**Equus caballus Coatomer subunit epsilon (COPE)**

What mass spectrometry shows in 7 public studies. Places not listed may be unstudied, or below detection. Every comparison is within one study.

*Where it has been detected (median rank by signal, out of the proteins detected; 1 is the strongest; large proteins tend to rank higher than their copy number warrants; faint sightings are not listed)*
- articular cartilage; rank 100 of 3000 (1 study)
- myofibroblasts; rank 810 of 3200 (1 study)
- endometrium; rank 640 of 2000 (1 study)
- superficial digital flexor tendon; rank 1100 of 4600 (1 study)
- dental pulp; rank 550 of 880 (1 study)
- deep digital flexor tendon; rank 1400 of 3900 (1 study)
- common digital extensor tendon; rank 1400 of 3800 (1 study)
- right atrium; rank 1900 of 4800 (1 study)
- right ventricle; rank 1900 of 4600 (1 study)
- left atrium; rank 1800 of 3500 (2 studies, 1700 to 2000)
- left ventricle; rank 2100 of 4500 (1 study)